# CG7137 – Ribosomal RNA-processing protein 8, Drosophila melanogaster

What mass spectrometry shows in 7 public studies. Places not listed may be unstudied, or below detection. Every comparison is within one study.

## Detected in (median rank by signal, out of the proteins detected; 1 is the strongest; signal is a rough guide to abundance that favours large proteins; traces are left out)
* testis; no. 3300 of 5700 (1 study)
* prepupa; no. 4100 of 6900 (1 study)

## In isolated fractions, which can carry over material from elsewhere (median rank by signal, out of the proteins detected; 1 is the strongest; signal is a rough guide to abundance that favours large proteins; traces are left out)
* L2-4 cells, final pellet; no. 540 of 3300 (1 study)
* embryo, nucleus; no. 730 of 3600 (1 study)

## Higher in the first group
* dissected guts of adult female Drosophila melanogaster | P. entomophila infection (16 h) vs uninfected | 1.9× (n=5)
* Drosophila S2R+ cells | Fl(2)d knockdown vs lacZ control knockdown | 2.2× (n=4)

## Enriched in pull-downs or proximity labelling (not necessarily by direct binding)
* NeutrAvidin pull-downs of biotinylated proteins from fat body of non-ablated Drosophila melanogaster larvae, sampled at the 0 h time point | cytosolic V5-TurboID vs lacZ without TurboID | quantified only in cytosolic V5-TurboID (n=3)